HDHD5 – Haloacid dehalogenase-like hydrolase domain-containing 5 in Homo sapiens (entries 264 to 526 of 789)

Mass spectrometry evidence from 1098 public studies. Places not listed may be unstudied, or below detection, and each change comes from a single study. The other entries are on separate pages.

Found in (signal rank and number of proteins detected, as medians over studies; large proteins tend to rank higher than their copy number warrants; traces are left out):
• AsPC-1 cells [no. 1500 of 4000 (3 studies, 1300 to 2900)]
• 143B cells [no. 1600 of 4500 (1 study)]
• CuFi-5 cells [no. 1500 of 3700 (1 study)]
• A375 cells [no. 1900 of 6000 (13 studies, middle half 1400 to 2800)]
• MCF7-TR cells [no. 1300 of 3100 (1 study)]
• skeletal muscle [no. 1100 of 2100 (14 studies, middle half 900 to 1500)]
• kidney organoids [no. 1500 of 3800 (2 studies, 1400 to 1600)]
• SU.86.86 cells [no. 2200 of 7900 (1 study)]
• Huh1 cells [no. 1900 of 5900 (2 studies, 1700 to 2000)]
• HaCaT cells [no. 1500 of 3900 (7 studies, 660 to 3800)]
• primary hepatocytes [no. 1800 of 5400 (2 studies, 1500 to 2000)]
• MUTZ-3 cells [no. 1600 of 4200 (1 study)]
• Huh7 cells (Homo sapiens with Poliovirus) [no. 1000 of 1800 (1 study)]
• pancreatic islets [no. 1900 of 5800 (2 studies, 1700 to 2000)]
• SF188 cells [no. 1300 of 2800 (1 study)]
• colorectal tumor [no. 1600 of 4000 (5 studies, 1200 to 3600)]
• sperm [no. 1700 of 5000 (5 studies, 1300 to 2700)]
• SNU-C5 cells (Homo sapiens with Escherichia coli) [no. 2300 of 9100 (1 study)]
• SCC61 cells [no. 1400 of 3300 (1 study)]
• NT2-D1 cells [no. 1700 of 4800 (1 study)]
• lung tumor [no. 1700 of 4700 (5 studies, 1400 to 2800)]
• SK-N-SH cells [no. 1400 of 3300 (1 study)]
• U-87 MG cells [no. 2200 of 7900 (2 studies, 2000 to 2500)]
• KM12L4a cells [no. 1900 of 5600 (1 study)]
• breast tumor [no. 1700 of 4400 (6 studies, 650 to 1800)]
• CD4+ T cells [no. 2200 of 7700 (2 studies, 1500 to 2900)]
• MKN cells [no. 1200 of 2200 (1 study)]
• A1847 cells [no. 1700 of 4400 (1 study)]
• HCC1937 cells [no. 1600 of 4100 (1 study)]
• Huh7 cells (Homo sapiens with Zika virus) [no. 1100 of 1800 (1 study)]
• medulloblastoma tumor [no. 2300 of 8300 (1 study)]
• SK-HEP-1 cells [no. 1500 of 3600 (1 study)]
• SNU-C5 cells [no. 2300 of 8000 (1 study)]
• ML-2 cells [no. 1900 of 5800 (1 study)]
• Burkitt lymphoma tumor [no. 1800 of 4900 (1 study)]
• pluripotent stem cells [no. 1900 of 5600 (1 study)]
• SW480 and SW620 cells [no. 1500 of 3700 (1 study)]
• monocytes [no. 1400 of 2900 (4 studies, 730 to 2000)]
• monocyte-derived macrophages [no. 1900 of 5700 (7 studies, 530 to 2500)]
• SK-N-SH cells (Homo sapiens with West Nile virus) [no. 1400 of 3200 (1 study)]
• EOL-1 cells [no. 2000 of 5900 (1 study)]
• THP-1 cells [no. 1800 of 5000 (16 studies, middle half 1600 to 2500)]
• WM239A cells [no. 2200 of 7200 (1 study)]
• SK-BR-3 cells [no. 1700 of 4400 (2 studies, 1200 to 2200)]
• induced neurons [no. 2000 of 5900 (5 studies, 1800 to 2500)]
• urinary bladder [no. 1700 of 4600 (1 study)]
• HT-29 cells [no. 2200 of 7500 (5 studies, 1000 to 4100)]
• cancer cell lines [no. 2200 of 6900 (2 studies, 2100 to 2200)]
• iPSC-derived macrophages [no. 1900 of 5300 (3 studies, 1900 to 2600)]
• temporal artery [no. 1700 of 4200 (1 study)]
• Patu-T cells [no. 1400 of 2800 (1 study)]
• T-ALL cells [no. 1800 of 4800 (2 studies, 1200 to 2400)]
• SKOV3-IP1 cells [no. 2100 of 6300 (1 study)]
• kidney [no. 1600 of 3600 (6 studies, 1500 to 2700)]
• THP-1 macrophages (Homo sapiens with Vaccinia virus) [no. 2200 of 7200 (1 study)]
• lentoid bodies [no. 2500 of 8700 (1 study)]
• colon mucosa [no. 1600 of 3700 (4 studies, 1300 to 1900)]
• H1299 cells [no. 2300 of 7300 (3 studies, 1600 to 2600)]
• T47D cells [no. 1800 of 4700 (6 studies, 480 to 2400)]
• ovarian tumor [no. 2300 of 7300 (3 studies, 2000 to 2800)]
• choroid plexus organoids [no. 2100 of 6300 (1 study)]
• vertebra bone marrow [no. 2000 of 5400 (1 study)]
• A549 cells (Homo sapiens with Influenza A virus) [no. 2300 of 7100 (4 studies, 2100 to 3100)]
• PC-3 cells [no. 2200 of 6600 (8 studies, middle half 1900 to 2400)]
• iPSC-derived neurons [no. 2200 of 6800 (6 studies, 950 to 2900)]
• H460 cells [no. 1900 of 4800 (2 studies, 1300 to 2400)]
• MDA-MB-435 cells [no. 1200 of 2000 (1 study)]
• CD3+ T cells [no. 1500 of 3100 (1 study)]
• teratoma [no. 1600 of 3400 (1 study)]
• lymphoblastoid cells [no. 1600 of 3600 (2 studies)]
• aortic endothelial cells [no. 2500 of 8600 (1 study)]
• HPAC cells [no. 1800 of 4300 (2 studies, 1700 to 1900)]
• microglia [no. 2300 of 7200 (1 study)]
• A549 cells [no. 2200 of 6300 (26 studies, middle half 1800 to 2700)]
• tumor pericytes [no. 2000 of 5600 (1 study)]
• SCC-25 cells [no. 1600 of 3300 (1 study)]
• HT-1080 cells [no. 2000 of 5000 (5 studies, 1400 to 2300)]
• SCC13 cells [no. 1800 of 4400 (1 study)]
• KM12 cells [no. 2000 of 5500 (2 studies, 1000 to 3100)]
• myoblasts [no. 1200 of 2000 (1 study)]
• AGS cells [no. 2000 of 5300 (3 studies, 1800 to 2100)]
• iPSC-derived midbrain dopaminergic neurons [no. 2300 of 6800 (2 studies, 2200 to 2300)]
• MDA-MB-468 cells [no. 2200 of 6200 (4 studies, 1400 to 2400)]
• exocrine pancreas [no. 2100 of 5800 (2 studies, 1900 to 2300)]
• H1975 cells [no. 1500 of 3000 (1 study)]
• MO3.13 cells [no. 1600 of 3200 (1 study)]
• BLM cells [no. 2500 of 7700 (1 study)]
• HAP1 cells [no. 2400 of 7000 (12 studies, middle half 1800 to 2500)]
• HCT-15 cells [no. 2200 of 5900 (2 studies, 1600 to 2800)]
• type 1 skeletal muscle fibers [no. 1200 of 1900 (1 study)]
• RD cells [no. 2500 of 7700 (2 studies, 1400 to 3600)]
• N/TERT keratinocytes [no. 1900 of 4700 (1 study)]
• BeWo b30 cells [no. 1800 of 4000 (1 study)]
• pancreatic cancer cell lines [no. 1700 of 3500 (1 study)]
• kidney cortex [no. 1900 of 4600 (2 studies, 1900 to 2000)]
• brain endothelial cells [no. 2600 of 8500 (1 study)]
• OV81.2 cells [no. 2400 of 7200 (1 study)]
• LN-229 cells [no. 1500 of 2900 (1 study)]
• SK-N-SH cells (Homo sapiens with Japanese encephalitis virus) [no. 1600 of 3200 (1 study)]
• HUVEC [no. 2500 of 7500 (4 studies, 1800 to 3600)]
• RPTEC/TERT1 cells [no. 1800 of 4000 (1 study)]
• endothelial colony forming cells [no. 2600 of 8300 (1 study)]
• H4 cells [no. 2100 of 5100 (1 study)]
• SU-DIPGXIII cells [no. 1500 of 2600 (1 study)]
• bone marrow leukemic blasts [no. 1300 of 2200 (1 study)]
• PSN1 cells [no. 2700 of 8900 (1 study)]
• lung endothelial cells [no. 2700 of 8500 (1 study)]
• CD34+ hematopoietic stem/progenitor cells [no. 2400 of 7000 (1 study)]
• hESC-derived organoids [no. 2500 of 7200 (1 study)]
• hepatocyte-like cells [no. 1700 of 3300 (1 study)]
• endometrium [no. 1800 of 4000 (1 study)]
• kidney endothelial cells [no. 2700 of 8500 (1 study)]
• THP-1 macrophages [no. 2000 of 4900 (7 studies, 1600 to 2700)]
• ChiPS4 cells [no. 1800 of 3900 (1 study)]
• bronchial epithelial cells [no. 2200 of 5500 (1 study)]
• kidney tubules [no. 2100 of 5000 (1 study)]
• PEER cells [no. 1700 of 3400 (1 study)]
• SUP-T1 cells [no. 1500 of 2700 (2 studies, 1400 to 1600)]
• Panc-1 cells [no. 2400 of 6600 (5 studies, 2300 to 2900)]
• SQ20B cells [no. 1700 of 3200 (1 study)]
• SNU-387 cells [no. 2400 of 6300 (2 studies, 1600 to 3100)]
• MM6 cells [no. 2300 of 5900 (1 study)]
• neural progenitor cells [no. 2500 of 7300 (3 studies, 2200 to 2600)]
• 92-1 cells [no. 1600 of 2900 (1 study)]
• H1792 cells [no. 1600 of 2900 (1 study)]
• Panc 10.05 cells [no. 2200 of 5500 (1 study)]
• conventional CD4+ T cells [no. 1600 of 3000 (1 study)]
• CD8+ T cells [no. 1400 of 2100 (1 study)]
• UM-UC-3 cells [no. 1900 of 4100 (2 studies, 1900 to 2000)]
• MOLT-4 cells [no. 2200 of 5600 (2 studies, 1900 to 2600)]
• U2OS cells [no. 2200 of 5200 (18 studies, middle half 1700 to 2400)]
• glioblastoma stem cells [no. 1600 of 2900 (2 studies, 1100 to 2200)]
• blood outgrowth endothelial cells [no. 2800 of 8300 (1 study)]
• ventricular zone [no. 1500 of 2600 (1 study)]
• A549 cells (Homo sapiens with Severe acute respiratory syndrome coronavirus 2) [no. 1900 of 4100 (4 studies, 1500 to 2400)]
• liver endothelial cells [no. 2800 of 8400 (1 study)]
• A673 cells [no. 2400 of 5900 (2 studies, 1900 to 2800)]
• bone marrow mesenchymal stem cells [no. 2300 of 5500 (2 studies, 1800 to 2700)]
• HUVEC-CS cells [no. 2400 of 5900 (1 study)]
• chronic lymphocytic leukemia cells [no. 1900 of 3800 (3 studies, 1900 to 2000)]
• epidermal keratinocytes [no. 1800 of 3400 (2 studies)]
• left atrial appendage [no. 1400 of 2200 (1 study)]
• PEO1 cells [no. 2400 of 6300 (1 study)]
• NCI-H292 cells [no. 1400 of 2000 (1 study)]
• BT12 cells [no. 1500 of 2400 (1 study)]
• adipocytes [no. 1900 of 3700 (2 studies, 1200 to 2500)]
• AC16 cells [no. 2500 of 6500 (2 studies, 2200 to 2800)]
• myospheres [no. 1500 of 2500 (1 study)]
• OVCAR-3 cells [no. 2900 of 8700 (2 studies, 1900 to 3800)]
• valve interstitial cells [no. 2700 of 7600 (1 study)]
• coronary artery endothelial cells [no. 2100 of 4700 (3 studies, 1200 to 3200)]
• K562 cells [no. 2600 of 6900 (17 studies, middle half 2200 to 2900)]
• SiHa cells (Homo sapiens with Human papillomavirus type 16) [no. 1900 of 3900 (1 study)]
• regulatory T cells [no. 1700 of 3100 (1 study)]
• blastocyst [no. 2400 of 5800 (1 study)]
• iPS cells [no. 1900 of 3800 (4 studies, 1700 to 2200)]
• skin [no. 2300 of 5200 (3 studies, 320 to 3000)]
• Mono-Mac-6 cells [no. 2400 of 6000 (1 study)]
• trophoblast stem cells [no. 2300 of 5200 (2 studies, 1700 to 2900)]
• pluripotent stem cell-derived neurons [no. 2000 of 4100 (1 study)]
• fibroblasts (Homo sapiens with Human betaherpesvirus 5) [no. 2600 of 6900 (1 study)]
• NLF cells [no. 1900 of 3600 (1 study)]
• SK-OV-3 cells [no. 2000 of 3900 (2 studies, 1900 to 2000)]
• iPSC-derived cortical neurons [no. 2300 of 5500 (2 studies, 1700 to 2900)]
• rectal cancer [no. 2000 of 4000 (1 study)]
• cortical plate [no. 1600 of 2600 (1 study)]
• endothelial cells [no. 2100 of 4300 (1 study)]
• Huh-7 Lunet cells [no. 1600 of 2700 (1 study)]
• BT-20 cells [no. 2500 of 6000 (2 studies, 2000 to 3000)]
• SUM159PT cells [no. 2400 of 5600 (5 studies, 2300 to 4300)]
• DAOY cells [no. 2400 of 5900 (2 studies, 2400 to 2500)]
• VM-Cub-1 cells [no. 1600 of 2400 (1 study)]
• LM3 cells [no. 2300 of 5300 (1 study)]
• monocyte-derived mature dendritic cells (Homo sapiens with Human alphaherpesvirus 1) [no. 2000 of 3900 (1 study)]
• brainstem organoids [no. 1700 of 3000 (1 study)]
• HBLAK cells [no. 1600 of 2400 (1 study)]
• nasal mucosa [no. 2000 of 4000 (1 study)]
• pancreatic duct-like organoids [no. 2100 of 4200 (1 study)]
• EBC-1 cells [no. 2700 of 7100 (1 study)]
• KMS-34 cells [no. 2200 of 4700 (1 study)]
• JeKo-1 cells [no. 2400 of 5500 (1 study)]
• SUIT-2 cells [no. 1600 of 2500 (1 study)]
• T cells [no. 2000 of 4000 (7 studies, 900 to 2700)]
• liver sinusoidal endothelial cells [no. 2700 of 6800 (1 study)]
• iPSC-derived dopaminergic neurons [no. 3000 of 8800 (1 study)]
• bronchial epithelial cells (Homo sapiens with Severe acute respiratory syndrome-related coronavirus) [no. 2400 of 5400 (1 study)]
• keratinocytes [no. 2100 of 4200 (5 studies, 2000 to 2300)]
• U251 cells [no. 2600 of 6600 (2 studies, 2100 to 3200)]
• brown adipocytes [no. 1800 of 3100 (1 study)]
• epithelial cells [no. 1700 of 2900 (1 study)]
• pelvis bone marrow [no. 2400 of 5500 (1 study)]
• SaOS-2 cells [no. 2400 of 5400 (2 studies, 1800 to 3000)]
• ABC-1 cells [no. 1900 of 3300 (1 study)]
• iPSC-derived neuronal cells [no. 2900 of 7600 (1 study)]
• mature monocyte-derived dendritic cells (Homo sapiens with human herpesvirus 1) [no. 2000 of 3800 (1 study)]
• MDA-MB-231 cells [no. 2400 of 5300 (24 studies, middle half 1800 to 3000)]
• craniopharyngioma [no. 2000 of 3600 (1 study)]
• testis [no. 2500 of 5700 (1 study)]
• cytotrophoblast progenitor cells [no. 1800 of 2900 (1 study)]
• muscle-tendon tissue [no. 1800 of 3000 (1 study)]
• anterior lens capsule [no. 2500 of 5500 (1 study)]
• melanoma [no. 2900 of 7300 (3 studies, 2500 to 2900)]
• MFM223 and MDA-MB-231 cells [no. 2800 of 6900 (1 study)]
• pancreatic neuroendocrine neoplasm [no. 2800 of 7000 (1 study)]
• KARPAS-45 cells [no. 1900 of 3400 (1 study)]
• dermal lymphatic endothelial cells [no. 2300 of 4600 (1 study)]
• ACH-3P cells [no. 1700 of 2600 (1 study)]
• cardiac endothelial cells [no. 3100 of 8400 (1 study)]
• iPSC-derived podocytes [no. 2000 of 3400 (1 study)]
• cultured breast cell line [no. 2800 of 6900 (1 study)]
• pancreatic stellate cells [no. 2200 of 4200 (1 study)]
• NBL-S cells [no. 2100 of 3900 (1 study)]
• iPSC-derived neural cells [no. 3100 of 8300 (1 study)]
• HSB-2 cells [no. 2000 of 3300 (1 study)]
• femoral artery [no. 2100 of 3600 (1 study)]
• RCC4 cells [no. 2700 of 6300 (1 study)]
• HSMM-C3 cells [no. 2200 of 4100 (1 study)]
• EGI-1 cells [no. 2600 of 5800 (1 study)]
• LX-2 cells [no. 2900 of 7300 (2 studies, 2100 to 3800)]
• DKFZ-BT40 cells [no. 2600 of 5600 (1 study)]
• NCI-H1975 cells [no. 2600 of 5500 (2 studies, 2100 to 3000)]
• brain microvascular endothelial cells [no. 2400 of 4900 (5 studies, 2000 to 2800)]
• hepatic stellate cells [no. 2800 of 6400 (1 study)]
• T24 cells [no. 2600 of 5700 (3 studies, 1300 to 3000)]
• iPSC-derived microglia [no. 2400 of 4800 (4 studies, 920 to 3200)]
• osteoblasts [no. 2900 of 7100 (1 study)]
• hCMEC/D3 cells [no. 2600 of 5500 (2 studies, 2200 to 2900)]
• bronchial epithelial cells (Homo sapiens with Severe acute respiratory syndrome coronavirus 2) [no. 2600 of 5400 (1 study)]
• MEG-01 cells [no. 3000 of 7300 (2 studies, 2800 to 3200)]
• head and neck squamous cell carcinoma tumor [no. 3400 of 9200 (1 study)]
• HPDE cells [no. 1800 of 2500 (1 study)]
• SEM cells [no. 3200 of 8100 (1 study)]
• MOLT-16 cells [no. 2000 of 3400 (1 study)]
• MEL202 R625G-DEG cells [no. 3100 of 7900 (1 study)]
• GAMG cells [no. 3000 of 7000 (2 studies, 2900 to 3000)]
• lung adenocarcinoma cells [no. 3000 of 7100 (2 studies, 930 to 5000)]
• fibroblasts [no. 3000 of 7300 (3 studies, 2700 to 4200)]
• P12-ICHIKAWA cells [no. 2000 of 3300 (1 study)]
• hepatic progenitor cells [no. 2100 of 3400 (1 study)]
• alveolar type 2 epithelial cells [no. 1800 of 2600 (1 study)]
• exocrine pancreas parenchyma [no. 2700 of 5900 (1 study)]
• IGROV1 cells [no. 2600 of 5200 (1 study)]
• SW1990 cells [no. 3000 of 7000 (1 study)]
• dermal microvascular endothelial cells [no. 2900 of 6700 (2 studies, 1700 to 4100)]
• monocyte-derived mature dendritic cells [no. 2200 of 3900 (1 study)]
• brain organoids (Homo sapiens with Oropouche virus) [no. 2600 of 5200 (1 study)]
• intracellular in epithelial cells (Pseudomonas aeruginosa with Homo sapiens) [no. 2300 of 4200 (1 study)]
• 2-cell embryo [no. 2800 of 6100 (1 study)]
• myotubes [no. 2100 of 3500 (2 studies, 1200 to 3100)]
• ovarian carcinoma [no. 2400 of 4400 (1 study)]
• double-positive cells [no. 2800 of 5800 (1 study)]
• T2 cells [no. 2500 of 4700 (1 study)]
• BxPC-3 cells [no. 2100 of 3400 (2 studies)]
• umbilical vein endothelial cells [no. 2800 of 5900 (3 studies, 2800 to 3300)]
• breast [no. 3000 of 6600 (2 studies, 2500 to 3400)]
• neurons [no. 2800 of 5800 (1 study)]
• A549 cells (Homo sapiens with Influenza B virus) [no. 2700 of 5300 (1 study)]
• urothelial cells [no. 3200 of 7500 (1 study)]
• BT-549 cells [no. 3100 of 7000 (3 studies, 1900 to 3500)]
• iPSC-derived cardiomyocyte differentiation culture [no. 2400 of 4400 (1 study)]
• urothelial cells (Homo sapiens with BK polyomavirus) [no. 3200 of 7500 (1 study)]
• CCRF-CEM cells [no. 2200 of 3600 (1 study)]
• iPSC-derived cardioids [no. 2500 of 4600 (1 study)]